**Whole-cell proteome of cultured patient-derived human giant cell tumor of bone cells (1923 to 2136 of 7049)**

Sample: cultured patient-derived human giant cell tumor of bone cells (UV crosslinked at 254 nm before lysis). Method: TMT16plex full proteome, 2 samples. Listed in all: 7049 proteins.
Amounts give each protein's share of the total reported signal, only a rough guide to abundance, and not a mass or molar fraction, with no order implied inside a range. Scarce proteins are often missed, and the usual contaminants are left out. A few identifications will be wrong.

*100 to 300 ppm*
Symbol	Name
AACS	Acetoacetyl-CoA synthetase
AASS	Alpha-aminoadipic semialdehyde synthase, mitochondrial
ABI1	Abl interactor 1
ACAD9	Complex I assembly factor ACAD9, mitochondrial
ADAM10	Disintegrin and metalloproteinase domain-containing protein 10
ADK	Adenosine kinase
AGL	Glycogen debranching enzyme
AGO2	Protein argonaute-2
ANAPC7	Anaphase-promoting complex subunit 7
ANTXR2	Anthrax toxin receptor 2
APPL1	DCC-interacting protein 13-alpha
APPL2	DCC-interacting protein 13-beta
ARF4	ADP-ribosylation factor 4
ARFGEF2	Brefeldin A-inhibited guanine nucleotide-exchange protein 2
ARHGAP5	Rho GTPase-activating protein 5
ARMC9	LisH domain-containing protein ARMC9
ASCC2	Activating signal cointegrator 1 complex subunit 2
ATAD1	Outer mitochondrial transmembrane helix translocase
ATP13A1	Endoplasmic reticulum transmembrane helix translocase
ATXN10	Ataxin-10
BRD2	Bromodomain-containing protein 2
C11orf98	Uncharacterized protein C11orf98
CAMK2D	Calcium/calmodulin-dependent protein kinase (CaM kinase) II delta, isoform CRA_e
CAPNS1	Calpain small subunit 1
CAVIN1	Caveolae-associated protein 1
CAVIN2	Caveolae-associated protein 2
CCDC50	Coiled-coil domain-containing protein 50
CD46	Membrane cofactor protein
CDK5	Cyclin-dependent kinase 5
CDKN2AIP	CDKN2A-interacting protein
CHMP7	Charged multivesicular body protein 7
CLNS1A	Methylosome subunit pICln
CLPTM1	Putative lipid scramblase CLPTM1
CLPX	ATP-dependent clpX-like chaperone, mitochondrial
CNOT10	CCR4-NOT transcription complex subunit 10
CNPY3	Protein canopy homolog 3
COG2	Conserved oligomeric Golgi complex subunit 2
COL5A1	Collagen alpha-1(V) chain
COMMD1	COMM domain-containing protein 1
COPS6	COP9 signalosome complex subunit 6
CPOX	Oxygen-dependent coproporphyrinogen-III oxidase, mitochondrial
CPSF7	Cleavage and polyadenylation specificity factor subunit 7
CSNK2B	Casein kinase II subunit beta
CYC1	Cytochrome c1, heme protein, mitochondrial
DCAF1	DDB1- and CUL4-associated factor 1
DDX19A	ATP-dependent RNA helicase DDX19A
DIAPH3	Protein diaphanous homolog 3
DLGAP5	Disks large-associated protein 5
DNAJA3	DnaJ homolog subfamily A member 3, mitochondrial
EARS2	Probable glutamate--tRNA ligase, mitochondrial
EIF4E	Eukaryotic translation initiation factor 4E
ENOPH1	Enolase-phosphatase E1
EPN1	Epsin-1
ERCC2	General transcription and DNA repair factor IIH helicase subunit XPD
ERMP1	Endoplasmic reticulum metallopeptidase 1
EXOSC6	Exosome complex component MTR3
F13A1	Coagulation factor XIII A chain
FAM114A2	Protein FAM114A2
FAM98B	Protein FAM98B
FNTA	Protein farnesyltransferase/geranylgeranyltransferase type-1 subunit alpha
FUCA2	Plasma alpha-L-fucosidase
FXR2	RNA-binding protein FXR2
GAK	Cyclin-G-associated kinase
GATAD2B	Transcriptional repressor p66-beta
GBA	Glucosylceramidase
GDF15	Growth/differentiation factor 15
GSTM3	Glutathione S-transferase Mu 3
GTF2F1	General transcription factor IIF subunit 1
GTPBP1	GTP-binding protein 1
HCCS	Holocytochrome c-type synthase
HDAC1	Histone deacetylase 1
HDAC2	Histone deacetylase 2
HDHD5	Haloacid dehalogenase-like hydrolase domain-containing 5
HLA-C	HLA class I histocompatibility antigen, C alpha chain
HNRNPLL	Heterogeneous nuclear ribonucleoprotein L-like
HSPA13	Heat shock 70 kDa protein 13
HSPG2	Basement membrane-specific heparan sulfate proteoglycan core protein
HTATSF1	17S U2 SnRNP complex component HTATSF1
IDH3G	Isocitrate dehydrogenase [NAD] subunit gamma, mitochondrial
ILVBL	2-hydroxyacyl-CoA lyase 2
KIAA1033	WASH complex subunit 7
KIF14	Kinesin-like protein KIF14
KIFC1	Kinesin-like protein KIFC1
KPNA1	Importin subunit alpha-5
LACTB	Serine beta-lactamase-like protein LACTB, mitochondrial
LANCL1	LanC-like protein 1
LARP4B	La-related protein 4B
LEMD3	Inner nuclear membrane protein Man1
LIMS1	LIM and senescent cell antigen-like-containing domain protein 1
MACROH2A2	Core histone macro-H2A.2
MAP3K7	Mitogen-activated protein kinase kinase kinase 7
MAP4K5	Mitogen-activated protein kinase kinase kinase kinase 5
MARK2	Serine/threonine-protein kinase MARK2
MICAL1	[F-actin]-monooxygenase MICAL1
MORC3	MORC family CW-type zinc finger protein 3
MPHOSPH10	U3 small nucleolar ribonucleoprotein protein MPP10
MRPL27	39S ribosomal protein L27, mitochondrial
MRPL45	39S ribosomal protein L45, mitochondrial
MRPS31	Small ribosomal subunit protein mS31
MRPS35	Small ribosomal subunit protein mS35
MSH3	DNA mismatch repair protein Msh3
MTCL1	Microtubule cross-linking factor 1
MTIF2	Translation initiation factor IF-2, mitochondrial
MTPAP	Poly(A) RNA polymerase, mitochondrial
MYCBP2	E3 ubiquitin-protein ligase MYCBP2
MYL6B	Myosin light chain 6B
MYO18A	Unconventional myosin-XVIIIa
MYO1E	Unconventional myosin-Ie
NACA	Nascent polypeptide-associated complex subunit alpha, muscle-specific form
NAE1	NEDD8-activating enzyme E1 regulatory subunit
NAPRT	Nicotinate phosphoribosyltransferase
NCK2	Cytoplasmic protein NCK2
NEDD4L	E3 ubiquitin-protein ligase NEDD4-like
NEK7	Serine/threonine-protein kinase Nek7
NEK9	Serine/threonine-protein kinase Nek9
NELFA	Negative elongation factor A
NMT1	Glycylpeptide N-tetradecanoyltransferase 1
NOSIP	Nitric oxide synthase-interacting protein
NT5C3A	Cytosolic 5'-nucleotidase 3A
NUB1	NEDD8 ultimate buster 1
NUP85	Nuclear pore complex protein Nup85
OFD1	Centriole and centriolar satellite protein OFD1
OXA1L	Mitochondrial inner membrane protein OXA1L
P3H3	Prolyl 3-hydroxylase 3
PARVA	Alpha-parvin
PBDC1	Protein PBDC1
PELO	Protein pelota homolog
PEX14	Peroxisomal membrane protein PEX14
PHF6	PHD finger protein 6
PHKB	Phosphorylase b kinase regulatory subunit beta
PIN4	Peptidyl-prolyl cis-trans isomerase NIMA-interacting 4
PLEKHA5	Pleckstrin homology domain-containing family A member 5
PLK1	Serine/threonine-protein kinase PLK1
PLXNA1	Plexin-A1
PMM2	Phosphomannomutase 2
PMPCB	Mitochondrial-processing peptidase subunit beta
PMVK	Phosphomevalonate kinase
POLDIP2	Polymerase delta-interacting protein 2
PPFIA1	Liprin-alpha-1
PPP1R7	Protein phosphatase 1 regulatory subunit 7
PPP4R3A	Serine/threonine-protein phosphatase 4 regulatory subunit 3A
PRDX2	Peroxiredoxin-2
PREX1	Phosphatidylinositol 3,4,5-trisphosphate-dependent Rac exchanger 1 protein
PRKAA1	5'-AMP-activated protein kinase catalytic subunit alpha-1
PRKCA	Protein kinase C alpha type
PSMB8	Proteasome subunit beta type-8
PTGES3L-AARSD1	Protein PTGES3L-AARSD1
PTGFRN	Prostaglandin F2 receptor negative regulator
PTK2	Focal adhesion kinase 1
PWP1	Periodic tryptophan protein 1 homolog
RABEP1	Rab GTPase-binding effector protein 1
RAVER1	Ribonucleoprotein PTB-binding 1
RBM3	RNA-binding protein 3
RBM5	RNA-binding protein 5
RBMS2	RNA-binding motif, single-stranded-interacting protein 2
RFC1	Replication factor C subunit 1
RHOG	Rho-related GTP-binding protein RhoG
RIN1	Ras and Rab interactor 1
RPS20	Small ribosomal subunit protein uS10
RRP9	U3 small nucleolar RNA-interacting protein 2
S100A11	Protein S100-A11
S100A13	Protein S100-A13
SCAF11	Protein SCAF11
SETD3	Actin-histidine N-methyltransferase
SH3BP4	SH3 domain-binding protein 4
SH3GLB2	Endophilin-B2
SHMT1	Serine hydroxymethyltransferase, cytosolic
SLC20A1	Sodium-dependent phosphate transporter 1
SLC25A11	Mitochondrial 2-oxoglutarate/malate carrier protein
SLC25A22	Mitochondrial glutamate carrier 1
SLC38A2	Sodium-coupled neutral amino acid symporter 2
SMARCB1	SWI/SNF-related matrix-associated actin-dependent regulator of chromatin subfamily B member 1
SMARCD2	SMARCD2 protein
SMC5	Structural maintenance of chromosomes protein 5
SMG6	Telomerase-binding protein EST1A
SPTLC2	Serine palmitoyltransferase 2
SRM	Spermidine synthase
SRPK1	SRSF protein kinase 1
STAG2	Cohesin subunit SA-2
STING1	Stimulator of interferon genes protein
STK4	Serine/threonine-protein kinase 4
STRIP1	Striatin-interacting protein 1
STRN3	Striatin-3
STXBP2	Syntaxin-binding protein 2
SUCLG1	Succinate--CoA ligase [ADP/GDP-forming] subunit alpha, mitochondrial
SUN2	SUN domain-containing protein 2
SYPL1	Synaptophysin-like protein 1
TAF15	TATA-binding protein-associated factor 2N
TARS2	Threonine--tRNA ligase, mitochondrial
TBC1D2B	TBC1 domain family member 2B
TBCB	Tubulin-folding cofactor B
TBK1	Serine/threonine-protein kinase TBK1
TBL3	Transducin beta-like protein 3
TCEB3	Transcription elongation factor B (SIII), polypeptide 3 (110kDa, elongin A), isoform CRA_a
TFG	Protein TFG
TIMM44	Mitochondrial import inner membrane translocase subunit TIM44
TMEM33	Transmembrane protein 33
TPT1	Translationally-controlled tumor protein
TRAPPC8	Trafficking protein particle complex subunit 8
TRIM33	E3 ubiquitin-protein ligase TRIM33
TRMT6	tRNA (adenine(58)-N(1))-methyltransferase non-catalytic subunit TRM6
TSFM	Elongation factor Ts, mitochondrial
TSG101	Tumor susceptibility gene 101 protein
TXNL1	Thioredoxin-like protein 1
UBE2I	SUMO-conjugating enzyme
UBE2L3	Ubiquitin-conjugating enzyme E2 L3
UBR1	E3 ubiquitin-protein ligase UBR1
URB1	Nucleolar pre-ribosomal-associated protein 1
USP48	Ubiquitin carboxyl-terminal hydrolase 48
VPS4B	Vacuolar protein sorting-associated protein 4B
WASF2	Actin-binding protein WASF2
YBX3	Y-box-binding protein 3
ZC3H18	Zinc finger CCCH domain-containing protein 18
ZC3H7A	Zinc finger CCCH domain-containing protein 7A